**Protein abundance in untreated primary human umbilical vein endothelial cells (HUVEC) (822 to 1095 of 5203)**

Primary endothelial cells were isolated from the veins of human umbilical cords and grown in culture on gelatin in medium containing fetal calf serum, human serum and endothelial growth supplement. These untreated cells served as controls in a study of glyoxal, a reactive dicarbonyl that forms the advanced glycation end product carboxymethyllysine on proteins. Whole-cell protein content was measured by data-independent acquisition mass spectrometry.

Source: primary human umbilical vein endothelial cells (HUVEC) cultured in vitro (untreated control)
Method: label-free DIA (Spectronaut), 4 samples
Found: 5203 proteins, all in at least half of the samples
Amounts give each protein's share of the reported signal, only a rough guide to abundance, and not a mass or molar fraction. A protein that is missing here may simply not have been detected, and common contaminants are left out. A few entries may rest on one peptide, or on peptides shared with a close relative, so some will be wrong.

822. CAPRIN1 Caprin-1 | 0.019%
823. CARMIL1 F-actin-uncapping protein LRRC16A | 0.019%
824. NPC2 NPC intracellular cholesterol transporter 2 | 0.019%
825. RNF213 E3 ubiquitin-protein ligase RNF213 | 0.019%
826. TMEM43 Transmembrane protein 43 | 0.019%
827. DST Dystonin | 0.019%
828. MTHFD1L Monofunctional C1-tetrahydrofolate synthase, mitochondrial | 0.019%
829. TMED2 Transmembrane emp24 domain-containing protein 2 | 0.019%
830. MAT2A S-adenosylmethionine synthase isoform type-2 | 0.019%
831. ACOT9 Acyl-coenzyme A thioesterase 9, mitochondrial | 0.019%
832. OGDH 2-oxoglutarate dehydrogenase complex component E1 | 0.019%
833. NOP58 Nucleolar protein 58 | 0.019%
834. PLOD3 Multifunctional procollagen lysine hydroxylase and glycosyltransferase LH3 | 0.019%
835. TFG Protein TFG | 0.019%
836. EIF3F Eukaryotic translation initiation factor 3 subunit F | 0.019%
837. KIF1B Kinesin-like protein KIF1B | 0.019%
838. TSPO Translocator protein | 0.019%
839. AP1B1 AP-1 complex subunit beta-1 | 0.019%
840. HSP90AB2P Putative heat shock protein HSP 90-beta 2 | 0.019%
841. SF1 Splicing factor 1 | 0.019%
842. EIF3D Eukaryotic translation initiation factor 3 subunit D | 0.019%
843. LETM1 Mitochondrial proton/calcium exchanger protein | 0.019%
844. PGLS 6-phosphogluconolactonase | 0.019%
845. NOP56 Nucleolar protein 56 | 0.019%
846. TPD52L2 Tumor protein D54 | 0.019%
847. HDGFL2 Hepatoma-derived growth factor-related protein 2 | 0.019%
848. COMT Catechol O-methyltransferase | 0.019%
849. SORD Sorbitol dehydrogenase | 0.019%
850. PEA15 Astrocytic phosphoprotein PEA-15 | 0.018%
851. HINT1 Adenosine 5'-monophosphoramidase HINT1 | 0.018%
852. COPZ1 Coatomer subunit zeta-1 | 0.018%
853. CTSC Dipeptidyl peptidase 1 | 0.018%
854. SEC24D Protein transport protein Sec24D | 0.018%
855. TRIM25 E3 ubiquitin/ISG15 ligase TRIM25 | 0.018%
856. EIF3G Eukaryotic translation initiation factor 3 subunit G | 0.018%
857. ATP5PB ATP synthase peripheral stalk subunit b, mitochondrial | 0.018%
858. UNC45A Protein unc-45 homolog A | 0.018%
859. XPNPEP1 Xaa-Pro aminopeptidase 1 | 0.018%
860. ERH Enhancer of rudimentary homolog | 0.018%
861. CYB5B Cytochrome b5 type B | 0.018%
862. STAT3 Signal transducer and activator of transcription 3 | 0.018%
863. PGRMC2 Membrane-associated progesterone receptor component 2 | 0.018%
864. GLG1 Golgi apparatus protein 1 | 0.018%
865. JUP Junction plakoglobin | 0.018%
866. SEC61A1 Protein transport protein Sec61 subunit alpha isoform 1 | 0.018%
867. DNAJC13 DnaJ homolog subfamily C member 13 | 0.018%
868. EIF3I Eukaryotic translation initiation factor 3 subunit I | 0.018%
869. BUB3 Mitotic checkpoint protein BUB3 | 0.018%
870. AIMP1 Aminoacyl tRNA synthase complex-interacting multifunctional protein 1 | 0.018%
871. DDX6 Probable ATP-dependent RNA helicase DDX6 | 0.018%
872. PHGDH D-3-phosphoglycerate dehydrogenase | 0.018%
873. RCC2 Protein RCC2 | 0.018%
874. SAE1 SUMO-activating enzyme subunit 1 | 0.018%
875. SNX3 Sorting nexin-3 | 0.018%
876. CLCN7 H(+)/Cl(-) exchange transporter 7 | 0.018%
877. DECR1 2,4-dienoyl-CoA reductase [(3E)-enoyl-CoA-producing], mitochondrial | 0.018%
878. EFEMP1 EGF-containing fibulin-like extracellular matrix protein 1 | 0.018%
879. TRA2B Transformer-2 protein homolog beta | 0.018%
880. GALNT1 Polypeptide N-acetylgalactosaminyltransferase 1 | 0.018%
881. SMC4 Structural maintenance of chromosomes protein 4 | 0.018%
882. CORO1B Coronin-1B | 0.018%
883. STRAP Serine-threonine kinase receptor-associated protein | 0.018%
884. MEX3D RNA-binding protein MEX3D | 0.018%
885. DBI Acyl-CoA-binding protein | 0.018%
886. CDS2 Phosphatidate cytidylyltransferase 2 | 0.018%
887. CPT1A Carnitine O-palmitoyltransferase 1, liver isoform | 0.018%
888. NSF Vesicle-fusing ATPase | 0.018%
889. CNN3 Calponin-3 | 0.018%
890. EMD Emerin | 0.018%
891. UQCRC2 Cytochrome b-c1 complex subunit 2, mitochondrial | 0.018%
892. CTSZ Cathepsin Z | 0.018%
893. PSMD7 26S proteasome non-ATPase regulatory subunit 7 | 0.018%
894. SART1 U4/U6.U5 tri-snRNP-associated protein 1 | 0.018%
895. MCM3 DNA replication licensing factor MCM3 | 0.018%
896. UBA2 SUMO-activating enzyme subunit 2 | 0.018%
897. FBL rRNA 2'-O-methyltransferase fibrillarin | 0.018%
898. TMX3 Protein disulfide-isomerase TMX3 | 0.018%
899. NQO1 NAD(P)H dehydrogenase [quinone] 1 | 0.018%
900. MMP14 Matrix metalloproteinase-14 | 0.018%
901. STXBP3 Syntaxin-binding protein 3 | 0.018%
902. SEC24C Protein transport protein Sec24C | 0.018%
903. CCAR2 Cell cycle and apoptosis regulator protein 2 | 0.018%
904. FHL2 Four and a half LIM domains protein 2 | 0.017%
905. ECPAS Proteasome adapter and scaffold protein ECM29 | 0.017%
906. ERAP1 Endoplasmic reticulum aminopeptidase 1 | 0.017%
907. PDHA1 Pyruvate dehydrogenase E1 component subunit alpha, somatic form, mitochondrial | 0.017%
908. HARS1 Histidine--tRNA ligase, cytoplasmic | 0.017%
909. PPP2R2A Serine/threonine-protein phosphatase 2A 55 kDa regulatory subunit B alpha isoform | 0.017%
910. PGM2 Phosphopentomutase | 0.017%
911. PAPSS2 Bifunctional 3'-phosphoadenosine 5'-phosphosulfate synthase 2 | 0.017%
912. PCYOX1 Prenylcysteine oxidase 1 | 0.017%
913. PRKAR1A cAMP-dependent protein kinase type I-alpha regulatory subunit | 0.017%
914. ILK Scaffold protein ILK | 0.017%
915. ACTL6A Actin-like protein 6A | 0.017%
916. PSMB3 Proteasome subunit beta type-3 | 0.017%
917. GSPT1 Eukaryotic peptide chain release factor GTP-binding subunit ERF3A | 0.017%
918. PGM3 Phosphoacetylglucosamine mutase | 0.017%
919. PSME2 Proteasome activator complex subunit 2 | 0.017%
920. PXN Paxillin | 0.017%
921. YWHAH 14-3-3 protein eta | 0.017%
922. TPP2 Tripeptidyl-peptidase 2 | 0.017%
923. SRM Spermidine synthase | 0.017%
924. TOP1 DNA topoisomerase 1 | 0.017%
925. COPS4 COP9 signalosome complex subunit 4 | 0.017%
926. DNAJB4 DnaJ homolog subfamily B member 4 | 0.017%
927. P4HA1 Prolyl 4-hydroxylase subunit alpha-1 | 0.017%
928. TARDBP TAR DNA-binding protein 43 | 0.017%
929. SUGT1 Protein SGT1 homolog | 0.017%
930. RANBP2 E3 SUMO-protein ligase RanBP2 | 0.017%
931. MYO1D Unconventional myosin-Id | 0.017%
932. CEP170 Centrosomal protein of 170 kDa | 0.017%
933. SH3GL1 Endophilin-A2 | 0.017%
934. GDI1 Rab GDP dissociation inhibitor alpha | 0.017%
935. NPLOC4 Nuclear protein localization protein 4 homolog | 0.017%
936. DAB2 Disabled homolog 2 | 0.017%
937. ROCK1 Rho-associated protein kinase 1 | 0.017%
938. CAST Calpastatin | 0.017%
939. CSDE1 Cold shock domain-containing protein E1 | 0.016%
940. PCMT1 Protein-L-isoaspartate(D-aspartate) O-methyltransferase | 0.016%
941. IDE Insulin-degrading enzyme | 0.016%
942. ACTR1B Beta-centractin | 0.016%
943. MYBBP1A Myb-binding protein 1A | 0.016%
944. HNRNPUL1 Heterogeneous nuclear ribonucleoprotein U-like protein 1 | 0.016%
945. UPF1 Regulator of nonsense transcripts 1 | 0.016%
946. H2AZ1/H2AZ2 Histone H2A.Z | 0.016%
947. CDC5L Cell division cycle 5-like protein | 0.016%
948. COX5B Cytochrome c oxidase subunit 5B, mitochondrial | 0.016%
949. PSMB5 Proteasome subunit beta type-5 | 0.016%
950. API5 Apoptosis inhibitor 5 | 0.016%
951. FARSB Phenylalanine--tRNA ligase beta subunit | 0.016%
952. DYSF Dysferlin | 0.016%
953. LMAN1 Protein ERGIC-53 | 0.016%
954. USP8 Ubiquitin carboxyl-terminal hydrolase 8 | 0.016%
955. ALG9 Alpha-1,2-mannosyltransferase ALG9 | 0.016%
956. AP2A2 AP-2 complex subunit alpha-2 | 0.016%
957. SLC25A24 Mitochondrial adenyl nucleotide antiporter SLC25A24 | 0.016%
958. FLOT1 Flotillin-1 | 0.016%
959. BLVRB Flavin reductase (NADPH) | 0.016%
960. ACOT7 Cytosolic acyl coenzyme A thioester hydrolase | 0.016%
961. NOL11 Nucleolar protein 11 | 0.016%
962. SCP2 Sterol carrier protein 2 | 0.016%
963. SLC25A11 Mitochondrial 2-oxoglutarate/malate carrier protein | 0.016%
964. TJP1 Tight junction protein 1 | 0.016%
965. NSFL1C NSFL1 cofactor p47 | 0.016%
966. MCM7 DNA replication licensing factor MCM7 | 0.016%
967. RCC1 Regulator of chromosome condensation | 0.016%
968. SPCS2 Signal peptidase complex subunit 2 | 0.016%
969. TMEM109 Voltage-gated monoatomic cation channel TMEM109 | 0.016%
970. ERO1A ERO1-like protein alpha | 0.016%
971. NAA15 N-alpha-acetyltransferase 15, NatA auxiliary subunit | 0.016%
972. LPCAT2 Lysophosphatidylcholine acyltransferase 2 | 0.016%
973. ACTR3B Actin-related protein 3B | 0.016%
974. TOMM22 Mitochondrial import receptor subunit TOM22 homolog | 0.016%
975. PSMA6 Proteasome subunit alpha type-6 | 0.016%
976. HSD17B12 Very-long-chain 3-oxoacyl-CoA reductase | 0.016%
977. PRKAR2A cAMP-dependent protein kinase type II-alpha regulatory subunit | 0.016%
978. YBX3 Y-box-binding protein 3 | 0.016%
979. SRP9 Signal recognition particle 9 kDa protein | 0.015%
980. AIFM1 Apoptosis-inducing factor 1, mitochondrial | 0.015%
981. FARSA Phenylalanine--tRNA ligase alpha subunit | 0.015%
982. CENPE Centromere-associated protein E | 0.015%
983. MAN2B1 Lysosomal alpha-mannosidase | 0.015%
984. ALDH7A1 Alpha-aminoadipic semialdehyde dehydrogenase | 0.015%
985. SRP14 Signal recognition particle 14 kDa protein | 0.015%
986. DDX21 Nucleolar RNA helicase 2 | 0.015%
987. DYNC1I2 Cytoplasmic dynein 1 intermediate chain 2 | 0.015%
988. DDAH2 Putative hydrolase DDAH2 | 0.015%
989. GMPS GMP synthase [glutamine-hydrolyzing] | 0.015%
990. RAI14 Ankycorbin | 0.015%
991. HLA-A HLA class I histocompatibility antigen, A alpha chain | 0.015%
992. SEC13 Protein SEC13 homolog | 0.015%
993. UBA6 Ubiquitin-like modifier-activating enzyme 6 | 0.015%
994. GNA11 Guanine nucleotide-binding protein subunit alpha-11 | 0.015%
995. EWSR1 RNA-binding protein EWS | 0.015%
996. MGST3 Glutathione S-transferase 3, mitochondrial | 0.015%
997. ALDH9A1 4-trimethylaminobutyraldehyde dehydrogenase | 0.015%
998. ERAP2 Endoplasmic reticulum aminopeptidase 2 | 0.015%
999. MBOAT7 Membrane-bound acylglycerophosphatidylinositol O-acyltransferase MBOAT7 | 0.015%
1000. SLC25A13 Electrogenic aspartate/glutamate antiporter SLC25A13, mitochondrial | 0.015%
1001. GAA Lysosomal alpha-glucosidase | 0.015%
1002. DES Desmin | 0.015%
1003. NANS N-acetylneuraminate-9-phosphate synthase | 0.015%
1004. IGF2BP1 Insulin-like growth factor 2 mRNA-binding protein 1 | 0.015%
1005. AP3D1 AP-3 complex subunit delta-1 | 0.015%
1006. SEC61G Protein transport protein Sec61 subunit gamma | 0.015%
1007. EIF3M Eukaryotic translation initiation factor 3 subunit M | 0.015%
1008. SRSF9 Serine/arginine-rich splicing factor 9 | 0.015%
1009. USP34 Ubiquitin carboxyl-terminal hydrolase 34 | 0.015%
1010. NMT1 Glycylpeptide N-tetradecanoyltransferase 1 | 0.015%
1011. H1-0 Histone H1.0 | 0.015%
1012. SMC3 Structural maintenance of chromosomes protein 3 | 0.015%
1013. CD9 CD9 antigen | 0.015%
1014. IFT25 Intraflagellar transport protein 25 homolog | 0.015%
1015. SNAP23 Synaptosomal-associated protein 23 | 0.015%
1016. NUDT21 Cleavage and polyadenylation specificity factor subunit 5 | 0.015%
1017. UBAP2L Ubiquitin-associated protein 2-like | 0.015%
1018. RASIP1 Ras-interacting protein 1 | 0.015%
1019. SQOR Sulfide:quinone oxidoreductase, mitochondrial | 0.015%
1020. DYNC1LI1 Cytoplasmic dynein 1 light intermediate chain 1 | 0.015%
1021. DDT D-dopachrome decarboxylase | 0.015%
1022. SKP1 S-phase kinase-associated protein 1 | 0.015%
1023. SLC3A2 Amino acid transporter heavy chain SLC3A2 | 0.015%
1024. RRM1 Ribonucleoside-diphosphate reductase large subunit | 0.015%
1025. EIF3H Eukaryotic translation initiation factor 3 subunit H | 0.015%
1026. TBCA Tubulin-specific chaperone A | 0.014%
1027. OTUB1 Ubiquitin thioesterase OTUB1 | 0.014%
1028. USP9X Ubiquitin carboxyl-terminal hydrolase 9X | 0.014%
1029. SEC11A Signal peptidase complex catalytic subunit SEC11A | 0.014%
1030. ARL8B ADP-ribosylation factor-like protein 8B | 0.014%
1031. GLOD4 Glyoxalase domain-containing protein 4 | 0.014%
1032. JPT1 Jupiter microtubule associated homolog 1 | 0.014%
1033. PAFAH1B1 Platelet-activating factor acetylhydrolase IB subunit beta | 0.014%
1034. GOT1 Aspartate aminotransferase, cytoplasmic | 0.014%
1035. AP1G1 AP-1 complex subunit gamma-1 | 0.014%
1036. RBM8A RNA-binding protein 8A | 0.014%
1037. RAB14 Ras-related protein Rab-14 | 0.014%
1038. GSN Gelsolin | 0.014%
1039. BCAP31 B-cell receptor-associated protein 31 | 0.014%
1040. ANTXR2 Anthrax toxin receptor 2 | 0.014%
1041. CARM1 Histone-arginine methyltransferase CARM1 | 0.014%
1042. MPI Mannose-6-phosphate isomerase | 0.014%
1043. SFXN1 Sideroflexin-1 | 0.014%
1044. SNRPA U1 small nuclear ribonucleoprotein A | 0.014%
1045. LRRC47 Leucine-rich repeat-containing protein 47 | 0.014%
1046. ITGA6 Integrin alpha-6 | 0.014%
1047. DDX42 ATP-dependent RNA helicase DDX42 | 0.014%
1048. HM13 Signal peptide peptidase | 0.014%
1049. NDUFS3 NADH dehydrogenase [ubiquinone] iron-sulfur protein 3, mitochondrial | 0.014%
1050. SFN 14-3-3 protein sigma | 0.014%
1051. RCN2 Reticulocalbin-2 | 0.014%
1052. TWF2 Twinfilin-2 | 0.014%
1053. ARFGEF2 Brefeldin A-inhibited guanine nucleotide-exchange protein 2 | 0.014%
1054. STMN2 Stathmin-2 | 0.014%
1055. RAB10 Ras-related protein Rab-10 | 0.014%
1056. MCM6 DNA replication licensing factor MCM6 | 0.014%
1057. GDF15 Growth/differentiation factor 15 | 0.014%
1058. DNAJA2 DnaJ homolog subfamily A member 2 | 0.014%
1059. PSMD5 26S proteasome non-ATPase regulatory subunit 5 | 0.014%
1060. PMPCA Mitochondrial-processing peptidase subunit alpha | 0.014%
1061. FXR1 RNA-binding protein FXR1 | 0.014%
1062. PSMB7 Proteasome subunit beta type-7 | 0.014%
1063. DNAJA1 DnaJ homolog subfamily A member 1 | 0.014%
1064. HMOX2 Heme oxygenase 2 | 0.014%
1065. ERLIN1 Erlin-1 | 0.014%
1066. PON2 Serum paraoxonase/arylesterase 2 | 0.014%
1067. ZNF207 BUB3-interacting and GLEBS motif-containing protein ZNF207 | 0.014%
1068. SDHA Succinate dehydrogenase [ubiquinone] flavoprotein subunit, mitochondrial | 0.014%
1069. LAMB1 Laminin subunit beta-1 | 0.014%
1070. NDUFS2 NADH dehydrogenase [ubiquinone] iron-sulfur protein 2, mitochondrial | 0.014%
1071. VPS29 Vacuolar protein sorting-associated protein 29 | 0.014%
1072. STT3B Dolichyl-diphosphooligosaccharide--protein glycosyltransferase subunit STT3B | 0.014%
1073. MTCH2 Mitochondrial carrier homolog 2 | 0.014%
1074. LCLAT1 Lysocardiolipin acyltransferase 1 | 0.014%
1075. CDK1 Cyclin-dependent kinase 1 | 0.014%
1076. MAP2K2 Dual specificity mitogen-activated protein kinase kinase 2 | 0.014%
1077. ADAR Double-stranded RNA-specific adenosine deaminase | 0.014%
1078. PARVA Alpha-parvin | 0.014%
1079. IGF2BP2 Insulin-like growth factor 2 mRNA-binding protein 2 | 0.014%
1080. GPD2 Glycerol-3-phosphate dehydrogenase, mitochondrial | 0.014%
1081. MTDH Protein LYRIC | 0.013%
1082. PXDN Peroxidasin homolog | 0.013%
1083. MCM2 DNA replication licensing factor MCM2 | 0.013%
1084. IKBIP Inhibitor of nuclear factor kappa-B kinase-interacting protein | 0.013%
1085. MAP4K4 Mitogen-activated protein kinase kinase kinase kinase 4 | 0.013%
1086. PSAT1 Phosphoserine aminotransferase | 0.013%
1087. DDX24 ATP-dependent RNA helicase DDX24 | 0.013%
1088. ME2 NAD-dependent malic enzyme, mitochondrial | 0.013%
1089. P3H1 Prolyl 3-hydroxylase 1 | 0.013%
1090. PDCD5 Programmed cell death protein 5 | 0.013%
1091. ARRB1 Beta-arrestin-1 | 0.013%
1092. EIF4B Eukaryotic translation initiation factor 4B | 0.013%
1093. HEXA Beta-hexosaminidase subunit alpha | 0.013%
1094. SF3A3 Splicing factor 3A subunit 3 | 0.013%
1095. POLR2B DNA-directed RNA polymerase II subunit RPB2 | 0.013%